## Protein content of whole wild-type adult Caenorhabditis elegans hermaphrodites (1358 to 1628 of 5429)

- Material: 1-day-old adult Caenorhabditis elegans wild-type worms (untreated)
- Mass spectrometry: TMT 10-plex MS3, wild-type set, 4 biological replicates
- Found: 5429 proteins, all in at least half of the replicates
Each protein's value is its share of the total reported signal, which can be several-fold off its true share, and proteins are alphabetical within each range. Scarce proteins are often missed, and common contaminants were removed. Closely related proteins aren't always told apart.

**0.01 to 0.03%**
gene_name,protein
5N226,Putative low density lipoprotein receptor associated protein (37.4 kD)
acdh-8,Acyl CoA DeHydrogenase
acl-14,ACyLtransferase-like
acox-1.1,Acyl-coenzyme A oxidase acox-1.1
acs-10,Fatty Acid CoA Synthetase family
acs-17,Fatty Acid CoA Synthetase family
adbp-1,Adr-2-binding protein 1
adh-1,Alcohol dehydrogenase 1
agef-1,Arf-1 Guanine nucleotide Exchange Factor homolog
ain-2,ALG-1 INteracting protein
alh-10,ALdehyde deHydrogenase
allo-1,Allophagy receptor allo-1
ant-1.3,Adenine Nucleotide Translocator
arrd-25,ARRestin Domain protein
arx-3,ARp2/3 compleX component
arx-5,Probable actin-related protein 2/3 complex subunit 3
atx-2,ATX (Ataxin) related
B0035.15,Uncharacterized protein B0035.15
B0238.11,HMG box domain-containing protein
B0379.1,Uncharacterized protein
B0511.6,RNA helicase
bas-1,Biogenic Amine Synthesis related
bpnt-1,"3'(2'), 5'-BisPhosphate NucleoTidase 1 homolog"
C01B10.3,Endonuclease/exonuclease/phosphatase family protein
C01F1.3,"dTDP-D-glucose 4,6-dehydratase"
C10G8.8,HABP4_PAI-RBP1 domain-containing protein
C14F11.4,AIP3 domain-containing protein
C16C10.8,Uncharacterized protein C16C10.8
C18B2.4,GRAM domain-containing protein
C26B9.5,Serine protease K12H4.7
C47B2.2,Phosphoribosyltransferase domain-containing protein
C53D5.5,Gamma-glutamyltranspeptidase 1
C53H9.2,Large subunit GTPase 1 homolog
cash-1,CKA And Striatin Homolog
cbp-1,Protein cbp-1
ccct-1,Coiled-coil and C2 domain-containing protein 1-like
cchl-1,Probable holocytochrome-c-type synthase
cdd-2,Cytidine deaminase
cec-7,C.Elegans Chromodomain protein
ced-7,Uncharacterized protein
cee-1,Conserved Edge Expressed protein
CELE_D1086.11,DUF19 domain-containing protein
CELE_F08F8.7,Ribulose-phosphate 3-epimerase
CELE_F13B9.1,Protein transport protein sec16
CELE_F19C7.1,Secreted protein
CELE_F38E9.5,Twinfilin
CELE_F39H2.3,Aminomethyltransferase folate-binding domain-containing protein
CELE_F40G9.17,26S proteasome non-ATPase regulatory subunit 10
CELE_F45D11.14,AAA domain-containing protein
CELE_F47G9.1,GOLD domain-containing protein
CELE_F49E2.2,SH3 domain-containing protein
CELE_F54C9.9,Protein KRI1 homolog
CELE_F54E2.1,CUB_2 domain-containing protein
CELE_F55A12.2,Transmembrane protein
CELE_F55D12.2,CRAL-TRIO domain-containing protein
CELE_F55H12.4,DB domain-containing protein
CELE_F56D3.1,Apple domain-containing protein
CELE_F58B4.5,CHK kinase-like domain-containing protein
CELE_H05C05.1,RRM domain-containing protein
CELE_H24K24.4,tRNA (uracil(54)-C(5))-methyltransferase
CELE_K03B8.6,Uncharacterized protein
CELE_K03E5.2,CaLponIn-liKe proteins
CELE_K07A12.1,Nulp1-pending protein
CELE_K07C11.4,Carboxylic ester hydrolase
CELE_K09E2.3,DUF1513 domain-containing protein
CELE_K11B4.1,Ig-like domain-containing protein
CELE_M106.3,Prostaglandin reductase 2
CELE_R08E5.3,Methyltransferase domain-containing protein
CELE_R119.3,"DeHydrogenases, Short chain"
CELE_R53.5,Peroxiredoxin-like 2A
CELE_T05A7.6,Protein kinase domain-containing protein
CELE_T06A1.5,Glycosyltransferase family 92 protein
CELE_T13H5.8,Lipid scramblase CLPTM1L
CELE_T14B4.1,tRNA/rRNA methyltransferase SpoU type domain-containing protein
CELE_T21H3.1,Fungal lipase-type domain-containing protein
CELE_W01D2.1,Ribosomal protein L37
CELE_W04G3.5,Uncharacterized protein
CELE_Y119D3B.12,LUC7 related splicing factor homolog
CELE_Y32F6A.5,Retinoid-inducible serine carboxypeptidase
CELE_Y45G5AL.1,Late endosomal/lysosomal adaptor and MAPK and MTOR activator 1
CELE_Y47G6A.21,"DeHydrogenases, Short chain"
CELE_Y48C3A.20,tRNA pseudouridine(55) synthase
CELE_Y48C3A.3,Failed axon connections homolog
CELE_Y54G11A.2,Coiled-coil domain-containing protein 25
CELE_Y56A3A.6,WH2 domain-containing protein
CELE_Y57A10A.23,Thioredoxin domain-containing protein
CELE_Y57A10A.27,Armadillo repeat-containing protein 4
CELE_Y57G11B.5,DUF19 domain-containing protein
CELE_Y59E9AL.2,Nematode Specific Peptide family
CELE_Y60A3A.9,GOLD domain-containing protein
CELE_Y63D3A.7,NADH dehydrogenase [ubiquinone] 1 alpha subcomplex subunit 2
CELE_Y71H2AM.11,Peptidase M20 dimerisation domain-containing protein
CELE_Y71H2AM.15,Actin interacting protein 3-like C-terminal domain-containing protein
CELE_Y73E7A.2,Protein BFR2
CELE_Y75B8A.7,U3 small nucleolar ribonucleoprotein protein MPP10
CELE_Y92H12A.5,tRNA (32-2'-O)-methyltransferase regulator THADA
CELE_Y95B8A.8,DZF domain-containing protein
CELE_Y97E10AR.6,BSD domain-containing protein
CELE_ZK1193.2,VWFA domain-containing protein
CELE_ZK1320.9,Acetyl-CoA hydrolase
cey-1,C. Elegans Y-box
cey-3,C. Elegans Y-box
cid-1,Caffeine Induced Death (S. pombe Cid) homolog
cisd-3.2,CDGSH Iron Sulfur Domain protein homolog
clic-1,Clathrin light chain
coa-7,Cytochrome c oxidase assembly factor 7 homolog
col-122,COLlagen
cope-1,Coatomer subunit epsilon
coq-1,COenzyme Q (Ubiquinone) biosynthesis
coq-4,"Ubiquinone biosynthesis protein coq-4, mitochondrial"
cpn-4,Calponin-homology (CH) domain-containing protein
csnk-1,Casein kinase I gamma
ctl-1,Catalase-2
cyn-13,Peptidyl-prolyl cis-trans isomerase E
cyn-15,CYclophyliN
cyn-3,Peptidyl-prolyl cis-trans isomerase 3
dad-1,Dolichyl-diphosphooligosaccharide--protein glycosyltransferase subunit dad-1
daf-41,Co-chaperone protein daf-41
dcaf-1,DDB1- and CUL4-associated factor homolog 1
ddx-23,DEAD boX helicase homolog
dif-1,Protein dif-1
djr-1.1,Glutathione-independent glyoxalase DJR-1.1
dli-1,Dynein Light Intermediate chain
dpy-23,AP-2 complex subunit mu
drr-2,Dietary Restriction Response (WT but not eat-2 lifespan increased)
ech-7,Enoyl-CoA Hydratase
egl-30,Guanine nucleotide-binding protein subunit alpha
eif-2bepsilon,Eukaryotic Initiation Factor
eif-3.F,Eukaryotic translation initiation factor 3 subunit F
eif-6,Eukaryotic translation initiation factor 6
ekl-6,RTP1_C1 domain-containing protein
F45G2.8,Mitochondrial import inner membrane translocase subunit tim-16
F46F11.1,Inositol hexakisphosphate and diphosphoinositol-pentakisphosphate kinase
F58F12.1,"ATP synthase subunit delta, mitochondrial"
faah-1,Fatty acid amide hydrolase 1
famh-136,FAM161 homolog famh-136
fkb-3,Peptidylprolyl isomerase
gck-1,Germinal center kinase 1
gei-15,GEX Interacting protein
gex-2,Cytoplasmic FMR1-interacting protein homolog
glt-1,Excitatory amino acid transporter
gly-7,Probable N-acetylgalactosaminyltransferase 7
goa-1,Guanine nucleotide-binding protein G(o) subunit alpha
golg-2,GOLGi associated coiled-coil protein homolog
gop-3,SAM50-like protein gop-3
got-2.1,Aspartate aminotransferase
gst-39,Glutathione S-Transferase
gst-5,Probable glutathione S-transferase 5
gstk-1,Glutathione S-transferase kappa 1
hcf-1,Host cell factor homolog hcf-1
hil-4,Histone H1.4
hmg-1.1,HMG box domain-containing protein
hmg-11,HMG
hmg-5,HMG box-containing protein 5
hmt-1,Heavy metal tolerance factor 1
hxk-3,Phosphotransferase
iff-2,Eukaryotic translation initiation factor 5A-2
imp-2,Intramembrane protease 2
itr-1,"Inositol 1,4,5-trisphosphate receptor itr-1"
kcc-2,K+/Cl-Cotransporter
kin-10,Casein kinase II subunit beta
klp-18,Kinesin-like protein
lbp-9,Lipid Binding Protein
lem-2,LEM protein 2
let-630,Small ribosomal subunit protein mS39
let-721,"Electron transfer flavoprotein-ubiquinone oxidoreductase, mitochondrial"
lig-1,DNA ligase 1
lsm-7,LSM Sm-like protein
lst-4,Sorting nexin lst-4
maph-1.2,Microtubule-Associated Protein Homolog
mce-1,Methylmalonyl-CoA Epimerase
mep-1,MOG interacting and ectopic P-granules protein 1
mogs-1,Mannosyl-oligosaccharide glucosidase
moma-1,MICOS complex subunit MIC27
mpst-1,Putative thiosulfate sulfurtransferase mpst-1
mpst-6,MercaptoPyruvate SulfurTransferase homolog
mrpl-14,"Mitochondrial Ribosomal Protein, Large"
mrpl-24,Large ribosomal subunit protein uL24m
mrpl-50,"Mitochondrial Ribosomal Protein, Large"
mrpl-54,"Mitochondrial Ribosomal Protein, Large"
mrps-18C,Large ribosomal subunit protein uL3m
mrps-30,"Mitochondrial Ribosomal Protein, Small"
mrps-31,Small ribosomal subunit protein mS31
mthf-1,Probable methylenetetrahydrofolate reductase (NADPH)
natc-2,N-alpha-AcetylTransferase C complex subunit
nhx-2,Na(+)/H(+) exchanger protein 2
nmt-1,Glycylpeptide N-tetradecanoyltransferase
npp-2,Nuclear Pore complex Protein
npp-5,Nuclear pore complex protein 5
nprt-1,Nicotinate phosphoribosyltransferase
parn-2,PARN (Poly(A)-specific RiboNuclease) homolog
pat-3,Integrin beta pat-3
pat-6,Paralyzed arrest at two-fold protein 6
pck-1,Phosphoenolypyruvate CarboxyKinase
pfd-4,Probable prefoldin subunit 4
phm-2,Pharyngeal muscle protein 2
plst-1,PLaSTin (Actin bundling protein) homolog
png-1,Peptide-N(4)-(N-acetyl-beta-glucosaminyl)asparagine amidase
pph-6,Serine/threonine-protein phosphatase 6 catalytic subunit
pps-1,Bifunctional 3'-phosphoadenosine 5'-phosphosulfate synthase pps-1
pqn-59,Prion-like (glutamine/asparagine-rich) domain bearing protein pqn-59
prdx-6,PeRoxireDoXin
pus-1,tRNA pseudouridine synthase
qdpr-1,Quinoid DihydroPteridine Reductase
rab-35,RAB family
rabn-5,RABaptiN (Rab effector)
rad-50,Uncharacterized protein
rae-1,mRNA export factor rae-1
rap-1,Ras-related protein Rap-1
rbc-1,RaBConnectin related
rbm-5,RNA Binding Motif protein homolog
rfc-3,RFC (DNA replication factor) family
rfp-1,E3 ubiquitin-protein ligase bre-1
rha-1,ATP-dependent RNA helicase A
rha-2,Putative ATP-dependent RNA helicase rha-2
rhi-1,Probable rho GDP-dissociation inhibitor
rnp-2,RNP (RRM RNA binding domain) containing
rnp-5,RNP (RRM RNA binding domain) containing
rpa-2,Replication Protein A homolog
rps-12,Small ribosomal subunit protein eS12
rpt-3,Probable 26S proteasome regulatory subunit 6B
rsp-2,"Probable splicing factor, arginine/serine-rich 2"
sacy-1,Suppressor of ACY-4 sterility
sap-49,Splicing factor 3B subunit 4
sds-22,Protein phosphatase 1 regulatory subunit SDS22 homolog
seu-1,Protein seu-1
slc-25a10,Mitochondrial dicarboxylate carrier
smc-6,Structural maintenance of chromosomes protein 6 homolog smc-6
smgl-1,Neuroblastoma-amplified sequence
smk-1,SMEK (Dictyostelium Suppressor of MEK null) homolog
snap-1,SNAP (Soluble NSF Attachment Protein) homolog
snrp-3,U1 small nuclear ribonucleoprotein C
src-1,Tyrosine protein-kinase src-1
srp-2,Serpin domain-containing protein
sup-26,SUPpressor
syf-1,SYF pre-mRNA splicing factor homolog
T24H10.1,Putative transcription elongation factor S-II
tag-147,BTB domain-containing protein
tag-322,Uncharacterized protein
tat-5,Probable phospholipid-transporting ATPase tat-5
tax-6,Serine/threonine-protein phosphatase 2B catalytic subunit
thoc-5,THO Complex (Transcription factor/nuclear export) subunit
tiar-1,Cytotoxic granule-associated RNA binding protein tiar-1
tin-13,Mitochondrial import inner membrane translocase subunit tim-13
tns-1,Tensin homolog
tomm-22,Mitochondrial import receptor subunit TOM22 homolog
trd-1,Tetratricopeptide repeat-containing protein trd-1
ttr-30,TransThyretin-Related family domain
ttr-51,TransThyretin-Related family domain
tyr-4,TYRosinase
uaf-2,U2AF splicing factor
ubxn-2,UBX domain-containing protein 2
uev-1,Ubiquitin-conjugating enzyme E2 variant 1
ufbp-1,DDRGK domain-containing protein 1
ugt-16,UDP-glucuronosyltransferase
ugt-49,UDP-glucuronosyltransferase
ugt-62,UDP-glucuronosyltransferase
unc-11,Phosphatidylinositol-binding clathrin assembly protein unc-11
unc-132,NadR/Ttd14 AAA domain-containing protein
unc-18,Acetylcholine regulator unc-18
unc-33,Protein unc-33
unc-61,Septin-type G domain-containing protein
vha-16,V-type proton ATPase subunit
vpr-1,Major sperm protein
vps-35,Vacuolar protein sorting-associated protein 35
wwp-1,E3 ubiquitin-protein ligase wwp-1
Y43F8C.13,Nucleoside hydrolase
Y45G12B.3,"L-2-hydroxyglutarate dehydrogenase, mitochondrial"
Y54E10A.11,E3 ubiquitin-protein ligase listerin
ZK688.5,Uncharacterized protein ZK688.5
zyg-12,Zygote defective protein 12